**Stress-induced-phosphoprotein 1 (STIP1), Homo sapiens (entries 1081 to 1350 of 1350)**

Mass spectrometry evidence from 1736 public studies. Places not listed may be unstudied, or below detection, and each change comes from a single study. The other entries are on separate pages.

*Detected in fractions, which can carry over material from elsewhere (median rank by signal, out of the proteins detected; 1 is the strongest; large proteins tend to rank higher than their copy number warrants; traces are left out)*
• Brodmann area 39 cortex, sarkosyl-insoluble fraction  #190 of 1200 (1 study)
• T98G cells, culture medium  #110 of 450 (1 study)
• U2OS cells, nucleus  #300 of 3100 (1 study)
• keratinocytes, culture medium  #220 of 1600 (1 study)
• SW480 cells, extracellular vesicles  #220 of 1600 (2 studies, 160 to 280)
• pancreatic cells, culture medium  #100 of 370 (1 study)
• H1650 cells, culture medium  #150 of 730 (1 study)
• platelets, secretome  #240 of 1900 (1 study)
• HEK293 cells, nucleoplasm  #340 of 3700 (2 studies, 280 to 400)
• amniotic mesenchymal stem cells, culture medium  #180 of 970 (1 study)
• NGP cells, plasma membrane  #420 of 5500 (1 study)
• A431 cells, culture medium  #190 of 1100 (1 study)
• umbilical vein endothelial cells, mitochondria  #310 of 2900 (1 study)
• PC-3 cells, extracellular vesicles  #280 of 2300 (2 studies, 190 to 360)
• vascular smooth muscle cells, extracellular vesicles  #360 of 3900 (1 study)
• NBL-S cells, plasma membrane  #400 of 4800 (1 study)
• RPMI 8226 cells, cell surface  #240 of 1700 (1 study)
• Caco-2 cells, culture medium  #270 of 2100 (2 studies, 260 to 280)
• HaCaT cells, culture medium  #200 of 1100 (3 studies, 120 to 320)
• Kelly cells, culture medium  #160 of 690 (1 study)
• glioblastoma cells, culture medium  #290 of 2300 (2 studies, 130 to 440)
• fetal cortex cerebroids, soluble ECM fraction  #320 of 2800 (1 study)
• Capan-2 cells, culture medium  #150 of 560 (1 study)
• colorectal cancer organoids, culture medium  #380 of 3700 (1 study)
• circulating angiogenic cells, culture medium  #210 of 1100 (1 study)
• HEK293T cells, culture medium  #250 of 1600 (1 study)
• HCC4006 cells, culture medium  #180 of 850 (1 study)
• U2OS cells, microtubule-enriched residue  #340 of 2800 (1 study)
• MDA-MB-231 cells, membranes  #420 of 4300 (1 study)
• BJAB cells, cell surface  #200 of 940 (1 study)
• MCF7 cells, cytosol  #180 of 810 (1 study)
• K562 cells, lysosomes  #390 of 3700 (1 study)
• MT-2 cells, culture medium (Homo sapiens with human T-lymphotropic virus 1)  #180 of 830 (1 study)
• plasma cells, cell surface  #380 of 3500 (1 study)
• aorta, whole extract  #290 of 2000 (1 study)
• induced pluripotent stem cells, culture medium  #260 of 1600 (1 study)
• PLB-985 cells, extracellular vesicles  #260 of 1500 (1 study)
• U2OS cells, mitochondria-enriched membranes  #410 of 3900 (1 study)
• MCF7 cells, nucleus  #210 of 980 (1 study)
• fibroblasts, organelles (Homo sapiens with Murine respirovirus)  #560 of 6700 (1 study)
• metastatic melanoma tissue, extracellular vesicles  #530 of 6000 (1 study)
• aorta, heparin cation exchange peak  #300 of 1900 (1 study)
• pancreatic cancer cell lines, nucleus  #370 of 2800 (1 study)
• MOLM-13 cells, mitochondria  #320 of 2100 (1 study)
• virions (Zaire ebolavirus with Homo sapiens)  #400 of 3300 (1 study)
• blood plasma, extracellular vesicles  #260 of 1400 (2 studies)
• neuroblastoma xenograft, plasma membrane  #460 of 4300 (1 study)
• blood, depleted of abundant proteins  #230 of 1100 (1 study)
• frontal cortex, high-speed pellet  #240 of 1100 (1 study)
• H69AR cells, membranes  #210 of 830 (1 study)
• NLF cells, plasma membrane  #480 of 4300 (1 study)
• K562 cells, lysosomal insoluble fraction  #440 of 3600 (1 study)
• OMM2.5 cells, extracellular vesicles  #290 of 1600 (1 study)
• MDA-MB-231 cells, nucleus  #500 of 4600 (1 study)
• HUVEC, extracellular vesicles (Homo sapiens with Zika virus)  #190 of 660 (1 study)
• trophectoderm stem cells, extracellular vesicles  #360 of 2300 (1 study)
• PLB-985 cells, extracellular vesicles (Homo sapiens with Aspergillus fumigatus)  #290 of 1500 (1 study)
• H1299 cells, extracellular vesicles  #190 of 640 (1 study)
• IMR-90 cells, soluble fraction  #650 of 7100 (1 study)
• NCI-H358 tumoroids, extracellular matrix extract  #390 of 2500 (1 study)
• HF-TERT fibroblasts, cell surface (Homo sapiens with human cytomegalovirus)  #320 of 1700 (1 study)
• NB-EBC1 cells, plasma membrane  #550 of 5000 (1 study)
• hippocampus, extracellular vesicles  #230 of 870 (1 study)
• umbilical vein endothelial cells, mitochondria (Homo sapiens with Acinetobacter baumannii)  #400 of 2600 (1 study)
• MDA-MB-231 cells, extracellular vesicles  #350 of 1900 (5 studies, 290 to 520)
• iPSC-derived cardiomyocytes, culture medium  #320 of 1500 (1 study)
• kidney organoids, extracellular matrix  #480 of 3500 (1 study)
• HEK293F cells, nucleus  #590 of 5100 (1 study)
• fibroblasts, organelles  #680 of 6700 (1 study)
• brain, extracellular vesicles  #410 of 2400 (2 studies, 340 to 490)
• PC-3 cells, membranes  #580 of 4600 (1 study)
• skin, cellular extract  #330 of 1500 (1 study)
• LNCaP cells, extracellular vesicles  #550 of 3800 (1 study)
• THP-1 macrophages, culture medium  #280 of 970 (3 studies, 88 to 360)
• DOK cells, migrasomes  #440 of 2300 (1 study)
• SH-SY5Y cells, plasma membrane  #620 of 4600 (1 study)
• brain microvascular endothelial cells, extracellular vesicles (Homo sapiens with Escherichia coli)  #320 of 1200 (1 study)
• IMR-5 cells, plasma membrane  #630 of 4500 (1 study)
• blood plasma, depleted of abundant proteins  #490 of 2600 (4 studies, 160 to 990)
• L363 cells, cell surface  #520 of 3000 (1 study)
• MCF10A cells, extracellular vesicles  #380 of 1500 (2 studies, 280 to 490)
• BEAS-2B cells, nucleus  #600 of 3600 (1 study)
• AC16 cells, extracellular vesicles  #470 of 2000 (1 study)
• iPSC-derived cardiac fibroblast matrix, decellularized extracellular matrix  #790 of 5700 (1 study)
• HEK293 cells, mitochondria  #610 of 3400 (5 studies, 210 to 1100)
• angular gyrus, sarkosyl-insoluble fraction  #910 of 7500 (1 study)
• HEK293T cells, mitochondria  #570 of 2800 (1 study)
• HL-60 cells, SMA-resistant membranes  #400 of 1400 (1 study)
• dental pulp stem cells, culture medium  #520 of 2300 (1 study)
• HEK293T cells, lysosomes  #600 of 2700 (1 study)
• KBM-7 cells, chromatin  #660 of 3200 (1 study)
• ASC52telo cells, extracellular vesicles  #710 of 3700 (1 study)
• retinal pigment epithelium, mitochondria-enriched fraction  #760 of 4100 (1 study)
• primary NK cells, extracellular vesicles  #500 of 1700 (1 study)
• amniotic fluid, extracellular vesicles  #720 of 3400 (1 study)
• rhabdomyosarcoma cells, membranes  #830 of 4500 (1 study)
• angular gyrus, Sarkosyl-soluble fraction  #800 of 4000 (1 study)
• NCCIT cells, membranes  #750 of 3400 (1 study)
• U2OS cells, mitochondrial membranes  #780 of 3600 (1 study)
• engineered vascular tissue, ECM-enriched extract (guanidine)  #1200 of 7800 (1 study)
• HEK293F cells, microsomes  #820 of 3500 (1 study)
• NCI-H358 cells in decellularized lung scaffold, extracellular matrix extract (Homo sapiens with Rattus norvegicus)  #770 of 3000 (1 study)
• SH-SY5Y cells, mitochondria  #800 of 3000 (1 study)
• Kelly cells, plasma membrane  #870 of 3400 (1 study)
• SK-N-BE(2)-C cells, plasma membrane  #1100 of 4900 (1 study)
• HEK293 cells, Sarkosyl-soluble fraction  #870 of 3300 (1 study)
• HEK293 cells, chromatin  #1000 of 4500 (1 study)
• brain white matter, myelin  #1000 of 4600 (1 study)
• N/TERT keratinocytes, cell surface  #850 of 2800 (1 study)
• induced pluripotent stem cells, mitochondria-enriched membranes  #960 of 3300 (1 study)
• foreskin fibroblasts, nucleus  #1300 of 4500 (1 study)
• glioblastoma cells, mitochondria-associated membranes  #2000 of 7500 (1 study)
• IMR-90 cells, insoluble fraction  #2200 of 7300 (1 study)

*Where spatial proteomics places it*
• cytosol  U2OS cells, HFFF2 cells, HEK293 cells, SGBS preadipocytes, THP-1 cells, iNeurons, HaCaT cells, CFBE41o- cells, A549 cells
• cytoplasm  MRC-5 cells, fibroblasts, liver

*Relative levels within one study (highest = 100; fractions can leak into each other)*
• haematopoietic and lymphoid cancer cell lines 100, urinary tract cancer cells 56, bone cancer cell lines 56, autonomic ganglia cancer cell lines 54, down to biliary tract cancer cell lines 26
• HBMEC/ciB cells plasma membrane 100, HBMEC/ciB cells crude membranes 90, hCMEC/D3 cells crude membranes 48, hCMEC/D3 cells plasma membrane 48
• HCC1419 cells 100, T47D cells 60, MCF7 cells 56, CAL-51 cells 51, down to HCC1143 cells 37
• liver sinusoidal endothelial cells 100, hepatic stellate cells 70, Kupffer cells 50, hepatocytes 25
• RS4;11 cells 100, HEL92.1.7 cells 96, SET-2 cells 93, KG-1a cells 92, down to HL-60 cells 41
• HCT116 cells 100, HEK293T cells 78, U2OS cells 78, RPE1 cells 48
• PH5CH hepatocytes 100, Hep3B cells 95, HLE cells 91, HuH-6 cells 68, down to SNU-182 cells 43
• K562 cells 100, Jurkat cells 97, LPS141 cells 90, SK-MEL-147 cells 83, down to SK-MEL-2 cells 43
• pancreatic cancer cell lines culture medium 100, colorectal cancer cell lines culture medium 83, lung cancer cell lines culture medium 83, cancer-associated fibroblasts culture medium 56
• PANC-1 cells 100, SW1990 cells 87, AsPC-1 cells 70, Panc 10.05 cells 59, down to HPAC cells 55
• PH5CM-LTb1 cells 100, PH5CH-LTm cells 96, PH5CH cells 82, Hep3B cells 78, down to SNU-182 cells 35
• GIN28 cells membranes 100, GIN8 cells membranes 71, GIN31 cells membranes 48, astrocytes membranes 48
• PANC-1 cells 100, PANC-1 and stellate cell co-culture 86, pancreatic stellate cells 43
• PANC-1 cells 100, PANC-1 and stellate cell co-culture 92, pancreatic stellate cells 39
• ES-2 cells 100, NIH:OVCAR-3 cells 64, IGROV1 cells 61, OVSAHO cells 59, down to CaOV3 cells 23
• red blood cells 100, reticulocytes 68, bone marrow reticulocytes 22
• gastric tumor tissue 100, gastric tumor tissue immune cells 71, gastric tumor stroma 44
• fractions of neural stem cells: cytosol 100, whole 98, nucleus 22
• fractions of HEK293T cells: microsomes 100, whole 74, REEP5-positive ER membrane vesicles 38
• fractions of aorta: heparin cation exchange peak 100, whole extract 88, anion exchange late peak 2
• fractions of MDA-MB-231 cells: blebbisomes 100, large extracellular vesicles 97, motile vesicles 80, small extracellular vesicles 38

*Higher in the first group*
• human 22Rv1 prostate cancer cells | PeS-9 (4 µM, 48 h) vs DMSO vehicle | 1.8-fold (n=3)
• albumin-depleted amniotic fluid from pregnant women | about 26 weeks vs about 20 weeks of gestation | 1.3-fold (n=7)
• primary human brain astrocytes cultured from healthy cortical tissue | SARS-CoV-2 infection vs mock | 1.4-fold (n=3)
• human Calu-3 cells | SARS-CoV-2 infection (24 h) vs mock | 1.7-fold (n=3)
• human cerebral organoids derived from stem cells | day 43 vs day 0 of differentiation | 1.5-fold (n=4)
• human cerebral organoids derived from stem cells | day 70 vs day 0 of differentiation | 1.5-fold (n=4)
• human cerebral organoids derived from stem cells | day 120 vs day 0 of differentiation | 1.5-fold (n=4)
• cerebrospinal fluid from human donors | 0.1% blood spike-in vs no blood | 13-fold (n=4)
• cerebrospinal fluid from human donors | 1% blood spike-in vs no blood | 22-fold (n=4)
• cerebrospinal fluid from human patients | subarachnoid hemorrhage vs control | 1.9-fold (n=4)
• human HEK293T cells | MARCHF6 knockout vs non-targeting control | 1.5-fold (n=3)
• immature hepatocytes (day 16 of differentiation) derived from human embryonic stem cells | HNF4A DNA-binding domain deletion vs wild type, at day 16 | 1.5-fold (n=4)
• human imBMEP-A immortalized bone marrow erythroid progenitor cells | day 7 vs day 0 of differentiation | 1.7-fold (n=8)
• proliferative early-passage human IMR90 lung fibroblasts | DMAG-17 (3 days) vs untreated | 1.5-fold (n=3)
• human induced pluripotent stem cells 201B7 vs human dermal fibroblasts HDF1388 in culture | iPSC 201B7 vs parental dermal fibroblasts | 10-fold (n=3)
• intestinal biopsies (ileum or colon) from newly diagnosed, treatment-naive patients and healthy controls | Crohn's disease vs healthy control | 1.7-fold (n=67)
• lysosomes isolated by Lyso-IP from human K562 CRISPRi cells (total lysosomal extract) | ATP6V1E1 knockdown vs non-targeting control | 1.8-fold (n=3)
• adjacent non-tumour kidney tissue from patients with chromophobe renal cell carcinoma | chromophobe renal cell carcinoma tumour vs adjacent healthy kidney tissue | 1.9-fold (n=10)
• liver tissue of hepatocellular carcinoma patients | hepatocellular carcinoma tumor vs matched adjacent non-tumor tissue | 1.7-fold (n=8)
• formalin-fixed paraffin-embedded liver tissue from patients with hepatocellular carcinoma | lymphocyte-rich hepatocellular carcinoma vs adjacent normal tissue | 1.6-fold (n=13)
• monocyte-derived myeloid cells from healthy human blood donors vs monocytes from healthy human blood donors | M1 macrophages vs monocytes | 2.3-fold (n=3)
• monocyte-derived myeloid cells from healthy human blood donors vs monocytes from healthy human blood donors | M2 macrophages vs monocytes | 2.9-fold (n=3)
• human MDA-MB-435 cells | CPYPP (10 µM, 24 h) vs untreated | 1.9-fold (n=2)
• monocyte-derived myeloid cells from healthy human blood donors | CAF-induced MDSC vs immature dendritic cells | 1.5-fold (n=3)
• human erythrocytes isolated from peripheral blood vs human circulating reticulocytes isolated from peripheral blood | erythrocytes vs circulating reticulocytes | 1.6-fold (n=4)
• skin biopsies of human volunteers and psoriasis patients | psoriatic lesional skin vs healthy skin | 2.1-fold (n=5)
• skin biopsies of human volunteers and psoriasis patients | lesional vs normally looking skin of psoriasis patients | 2.1-fold (n=5)
• human SNU475 hepatocarcinoma cells | PRDX6 knockout vs wild type | 1.9-fold (n=4)
• post-mortem middle temporal lobe grey matter from human donors | early-onset Alzheimer's disease vs age-matched cognitively unimpaired younger controls | 2.6-fold (n=11)
• culture supernatant of human THP-1 cells | TNF plus cycloheximide (24 h) vs before treatment | 2.6-fold (n=4)
• PMA-differentiated human THP-1 macrophages vs human THP-1 cells | PMA-differentiated M0 macrophages vs undifferentiated THP-1 monocytes | 2.3-fold (n=3)
• tissue-engineered human veins | reconditioning with whole blood vs decellularized | 2.6-fold (n=15)
• human WI-38 fibroblasts made senescent by etoposide treatment | RAD23B siRNA vs non-targeting control siRNA, in etoposide-induced senescent cells | 1.4-fold (n=4)

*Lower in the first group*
• human A549 lung carcinoma cells (lysate) | actinomycin D + nutlin-3a vs untreated | 2.4-fold (n=3)
• human ASC/TERT1 adipose-derived mesenchymal stem cells carrying an empty vector | osteogenic induction for 14 days vs growth medium (day 0), mock control cells | 1.8-fold (n=3)
• human ASC/TERT1 adipose-derived mesenchymal stem cells carrying a control shRNA vector | osteogenic induction for 14 days vs growth medium (day 0), control shRNA cells | 1.6-fold (n=3)
• human bone marrow-derived mesenchymal stromal cells expanded in culture | adipogenic differentiation (14 days) vs undifferentiated | 2-fold (n=5)
• human bone marrow reticulocytes vs human circulating reticulocytes isolated from peripheral blood | bone marrow (immature) reticulocytes vs circulating reticulocytes | 2.9-fold (n=4)
• 10-week cortical organoids differentiated from human induced pluripotent stem cells vs human induced pluripotent stem cells (UCLiOO017-A-1 line) | cortical organoids (BrainPhys medium) vs undifferentiated iPSCs | 1.6-fold (n=3)
• human neocortex-derived neuroepithelial stem cell cultures | 60 days of differentiation vs undifferentiated stem cells | 1.6-fold (n=3)
• human neocortex-derived neuroepithelial stem cell cultures | 90 days of differentiation vs undifferentiated stem cells | 1.7-fold (n=3)
• human neocortex-derived neuroepithelial stem cell cultures | 120 days of differentiation vs undifferentiated stem cells | 2.2-fold (n=2)
• human HEK293 cells | MRPS27 knockout vs wild type | 1.6-fold (n=4)
• human induced pluripotent stem cells undergoing hepatogenic differentiation | day 12 of hepatogenic differentiation vs day 0 undifferentiated | 1.8-fold (n=4)
• human induced pluripotent stem cells undergoing hepatogenic differentiation | day 12 of HC3X differentiation vs day 0 undifferentiated | 2-fold (n=4)
• human induced pluripotent stem cells undergoing hepatogenic differentiation | day 20 of HC3X differentiation vs day 0 undifferentiated | 2-fold (n=4)
• human HMC3 microglial cells | narciclasine (24 h) vs DMSO | 1.6-fold (n=3)
• induced hepatocytes differentiated from human iPSCs in culture vs human induced pluripotent stem cells | induced hepatocytes vs iPSCs, both control | 1.7-fold (n=5)
• H9 human embryonic stem cells differentiating into induced neurons by NGN2 induction | day 6 vs day 0 of neuronal differentiation | 1.4-fold (n=2)
• H9 human embryonic stem cells differentiating into induced neurons by NGN2 induction | day 8 vs day 0 of neuronal differentiation | 1.3-fold (n=2)
• H9 human embryonic stem cells differentiating into induced neurons by NGN2 induction | day 10 vs day 0 of neuronal differentiation | 1.4-fold (n=2)
• H9 human embryonic stem cells differentiating into induced neurons by NGN2 induction | day 12 vs day 0 of neuronal differentiation | 1.4-fold (n=2)
• human iPSC-derived cardiomyocytes | day 60 vs day 5 of maturation, cTnC D65A mutant | 1.5-fold (n=3)
• human Ff-I01 iPSCs differentiated into hepatocyte-like cells in 2D culture | day 7 of differentiation vs day 0 iPSCs | 2-fold (n=3)
• human Ff-I01 iPSCs differentiated into hepatocyte-like cells in 2D culture | day 9 of differentiation vs day 0 iPSCs | 1.8-fold (n=3)
• human Ff-I01 iPSCs differentiated into hepatocyte-like cells in 2D culture | day 11 of differentiation vs day 0 iPSCs | 2.2-fold (n=3)
• human Ff-I01 iPSCs differentiated into hepatocyte-like cells in 2D culture | day 13 of differentiation vs day 0 iPSCs | 2.9-fold (n=3); this study has 2 more such comparisons
• human MCF-7 breast cancer cells FACS-sorted from 3D spheroids | co-culture with neural progenitor cells vs spheroids alone | 2-fold (n=4)
• human MDA-MB-231 breast cancer cells | palbociclib (7 days) vs DMSO, in serum-containing medium | 1.4-fold (n=2)
• WHO grade I meningioma tumour tissue from patients | formalin-fixed paraffin-embedded vs fresh frozen preservation | 2.4-fold (n=8)
• human PaTu-8902 pancreatic cancer cells | 500 nM brequinar (7 days) vs DMSO | 1.6-fold (n=3)
• human PaTu-8902 pancreatic cancer cells | 5 uM brequinar (7 days) vs DMSO | 1.4-fold (n=3)
• human ReNcell neural stem cells differentiated into neurons | day 8 vs day 0 of neuronal induction, 2D culture | 1.4-fold (n=2)
• human ReNcell neural stem cells differentiated into neurons | day 18 vs day 0 of neuronal induction, 2D culture | 1.6-fold (n=2)
• human ReNcell neural stem cells differentiated into neurons | day 18 vs day 0 of neuronal induction, 3D culture | 1.6-fold (n=2)
• human SH-SY5Y neuroblastoma cells | retinoic acid in 10% FBS for 6 days vs undifferentiated | 1.6-fold (n=3)
• human SUM159 breast cancer cells | MZ1-resistant vs parental | 1.6-fold (n=4)

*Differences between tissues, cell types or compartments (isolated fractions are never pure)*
• Homo sapiens | embryonal carcinoma cells vs foreskin fibroblasts | 1.7-fold higher (n=3)
• guanidine-HCl extracts of thoracic aortic aneurysm tissue from patients | anion exchange late peak vs protein extract | 7.8-fold lower (n=3)
• guanidine-HCl extracts of thoracic aortic aneurysm tissue from patients | anion exchange early peak vs protein extract | 8.7-fold lower (n=3)
• extracellular vesicles isolated by density gradient from postmortem brain tissue of individuals with Alzheimer's disease | density fraction 4 (endo-lysosomal-enriched EVs) vs fraction 1 (plasma membrane-enriched EVs) | 1.7-fold lower (n=8)
• extracellular vesicles isolated by density gradient from postmortem brain tissue of individuals with Alzheimer's disease | density fraction 7 (mitochondria-enriched EVs) vs fraction 4 (endo-lysosomal-enriched EVs) | 1.7-fold lower (n=8)
• extracellular vesicles isolated by density gradient from postmortem brain tissue of individuals with Alzheimer's disease | density fraction 8 vs fraction 1 | 2.8-fold lower (n=5)
• washed milk fat globules from human breast milk | milk fat globule membrane fraction vs intact milk fat globules | 2.5-fold lower (n=12)
• Homo sapiens | cancer-associated fibroblasts vs cancer cell lines | 1.6-fold lower (n=3)
• Homo sapiens cardiac progenitor cells extracellular vesicles | P1 subpopulation vs unfractionated bulk sEVs | 2.4-fold higher (n=4)
• Homo sapiens CD4+ T cells | nucleus vs cytosol, resting cells | 3.7-fold lower (n=3)
• Homo sapiens CD4+ T cells | membrane/organelle fraction vs cytosol, resting cells | 2.4-fold lower (n=3)
• cortical brain tissue of healthy adult humans | isolated cerebral vessels vs bulk cortical tissue | 6-fold lower (n=4)
• Homo sapiens cultured cells | nucleus vs cytoplasm in mock-infected cells | 6.6-fold lower (n=4)
• conditioned medium of human DiFi colorectal cancer cells | exomeres vs extracellular vesicle pellet, 2D culture | 2.2-fold higher (n=3)
• conditioned medium of human DiFi colorectal cancer cells | supermeres vs extracellular vesicle pellet, 2D culture | 3.1-fold higher (n=3)
• conditioned medium of human DiFi colorectal cancer cells grown in a 3D hollow-fiber bioreactor | heavy EVs vs small EVs | quantified only in Small EVs (n=4)
• conditioned medium of human DiFi colorectal cancer cells grown in a 3D hollow-fiber bioreactor | non-vesicular fraction vs small EVs | quantified only in Small EVs (n=4)
• Homo sapiens | embryonic stem cells vs foreskin fibroblasts | 1.7-fold higher (n=3)
• laser-capture microdissected formalin-fixed lung tissue from humans | fibroblastic foci vs IPF alveoli | 2.6-fold higher (n=12)
• Homo sapiens | fibroblasts vs iPSCs | 1.5-fold lower (n=3)
• Homo sapiens | foreskin fibroblasts vs H9 embryonic stem cells | 1.3-fold lower (n=3)
• Homo sapiens | foreskin fibroblasts vs HS980 embryonic stem cells | 1.3-fold lower (n=3)
• Homo sapiens foreskin fibroblasts | nuclear vs cytoplasmic fraction, mock-infected | 4.1-fold lower (n=3)
• Homo sapiens | tumor cell regions vs cancer-associated fibroblast regions | 2.2-fold higher (n=3)
• Homo sapiens plasma membrane | HBMEC/ciB vs hCMEC/D3 plasma membrane | 2.1-fold higher (n=3)
• Homo sapiens HEK293F cells | nuclear fraction vs cytoplasmic fraction | 4.7-fold lower (n=4)
• Homo sapiens | hepatic stellate cells vs hepatocytes | 2.9-fold higher (n=3)
• Homo sapiens | HepG2 cells vs PH5CH hepatocytes | 1.7-fold lower (n=3)
• Homo sapiens | HT-29 cells vs iPSCs | 1.7-fold higher (n=3)
• Homo sapiens | KURAMOCHI vs CAOV3 cells | 2.1-fold higher (n=6)
• Homo sapiens | liver sinusoidal endothelial cells vs hepatocytes | 3.9-fold higher (n=3)
• Homo sapiens | MCF-7 vs HEK293 cells | 1.8-fold higher (n=3)
• extracellular vesicles from human MDA-MB-231 breast cancer cells | MoVes vs small EVs | 2.2-fold higher (n=3)
• human neural stem cells | nucleus vs whole cell input | 3.9-fold lower (n=4)
• human neural stem cells | nucleus vs cytosol | 4.5-fold lower (n=4)
• Homo sapiens | red blood cells vs dermal interstitial fluid | 11-fold higher (n=5)
• Homo sapiens | tumor cell compartment vs stroma compartment, primary tumor | 2.4-fold higher (n=12)
• human SW480 colorectal cancer cells | small extracellular vesicles vs cell lysate | 2.7-fold lower (n=3)
• human SW480 colorectal cancer cells | large extracellular vesicles vs cell lysate | 2-fold lower (n=3)
• human SW480 colorectal cancer cells | small membrane-bound remnants vs cell lysate | 1.6-fold lower (n=3)
• human SW620 colorectal cancer cells | small extracellular vesicles vs cell lysate | 3.7-fold lower (n=3)
• human SW620 colorectal cancer cells | large extracellular vesicles vs cell lysate | 2-fold lower (n=3)
• Homo sapiens trophectoderm stem cells | extruded nanovesicles vs whole cell lysate | 71-fold lower (n=5)

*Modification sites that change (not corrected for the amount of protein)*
• K100 acetylation (P31948): human HAP1 cells | HDAC3 knockout with catalytically inactive HDAC3 vs wild type | 1.3-fold lower (n=3)
• K169 ubiquitination (GlyGly-Lys) (P31948): human A549-ACE2 cells | SARS-CoV-2 infection (24 h) vs mock | 2-fold higher (n=4)
• K237 acetylation (P31948): human HAP1 cells | HDAC3 knockout with catalytically inactive HDAC3 vs wild type | 1.4-fold lower (n=3)
• K523 acetylation (P31948): human HAP1 cells | HDAC3 knockout with catalytically inactive HDAC3 vs wild type | 1.5-fold lower (n=3)
• K530 ubiquitination (GlyGly-Lys) (P31948): human A549-ACE2 cells | SARS-CoV-2 infection (24 h) vs mock | 2.6-fold higher (n=4)
• S16 phosphorylation (P31948): human BT-474 cells | 10% serum (10 min) vs untreated | 2.2-fold lower (n=4)
• S16 phosphorylation (P31948): human DLD-1 cells | 10% serum (10 min) vs untreated | 4.5-fold lower (n=4)
• S16 phosphorylation (P31948): human NCI-H358 lung cancer cells | MRTX1257 (24 h) vs DMSO | 1.4-fold lower (n=4)
• S16 phosphorylation (P31948): human ML-1 cells | 10% serum (10 min) vs untreated | 4.1-fold lower (n=4)
• S164 phosphorylation (P31948): human BL-2 Burkitt lymphoma cells | 30 min anti-IgM stimulation vs unstimulated, both with DMSO solvent | 1.4-fold higher (n=2)
• S481 phosphorylation (P31948): human NCI-H358 lung cancer cells | MRTX1257 (72 h) vs DMSO | 1.9-fold lower (n=4)
• S481 phosphorylation (P31948): human OVCAR5 ovarian cancer cells | cisplatin for 24 h vs untreated, V5-CT45 cells | 3.7-fold lower (n=4)
• S481 phosphorylation (P31948): human PANC-1 pancreatic carcinoma cells | vvDD-IL2 vaccinia virus infection vs mock | 1.7-fold lower (n=4)
• S481 phosphorylation (P31948): human retinal pigment epithelial cells | USP7 inhibitor (4 h) vs untreated | 1.3-fold lower (n=2)
• S481 phosphorylation (P31948): human RPE1 epithelial cells | DYRK1B-SFB overexpression (doxycycline, 36 h) vs DYRK1B control line | 1.5-fold lower (n=2)
• S481 phosphorylation (P31948): human RPE-1 retinal pigment epithelial cells | DYRK1A(WT)-SFB overexpression vs parental | 1.7-fold lower (n=4)
• S481 phosphorylation (P31948): human RPE-1 retinal pigment epithelial cells | kinase-dead DYRK1A(K188R)-SFB vs wild-type DYRK1A-SFB overexpression | 1.7-fold higher (n=4)
• S481 phosphorylation (P31948): human SW-480 colorectal adenocarcinoma cells | LB-100 (4 µM, 12 h) vs untreated | 2.5-fold higher (n=4)
• S481 phosphorylation (P31948): human SW837 colorectal cancer cells | MRTX1257 (72 h) vs DMSO | 2.4-fold lower (n=4)
• S481 phosphorylation (P31948): human U251 glioblastoma cells | 10 µM ALGERNON (72 h) vs untreated | 1.5-fold higher (n=4)
• T145 phosphorylation (P31948): human BL-2 Burkitt lymphoma cells | 30 min anti-IgM stimulation vs unstimulated, both with DMSO solvent | 1.5-fold higher (n=2)
• Y354 phosphorylation (P31948): human BL-2 Burkitt lymphoma cells | 30 min anti-IgM stimulation vs unstimulated, both with DMSO solvent | 2.8-fold higher (n=2)
• Y383 phosphotyrosine (P31948): human TMD8 lymphoma cells expressing BTK | pirtobrutinib vs DMSO in wild-type BTK cells | 3.1-fold lower (n=2)
• Y383 phosphotyrosine (P31948): human TMD8 lymphoma cells expressing BTK | pirtobrutinib vs DMSO in BTK L528W cells | 4.5-fold lower (n=3)